# ENOSF1 (Mitochondrial enolase superfamily member 1), Macaca mulatta [F6ZR44]

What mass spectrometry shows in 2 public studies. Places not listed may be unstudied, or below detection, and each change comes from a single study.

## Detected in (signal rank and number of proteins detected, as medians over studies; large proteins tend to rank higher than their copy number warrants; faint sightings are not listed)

* kidney; #790 of 5900 (1 study)
* thyroid gland; #1300 of 5000 (1 study)
* liver; #1600 of 4900 (1 study)
* seminal plasma; #1100 of 1600 (1 study)
* pancreas; #2400 of 5300 (1 study)
* hypothalamus; #2800 of 6100 (1 study)
* duodenum; #3000 of 5900 (1 study)
* pituitary gland; #4400 of 7200 (1 study)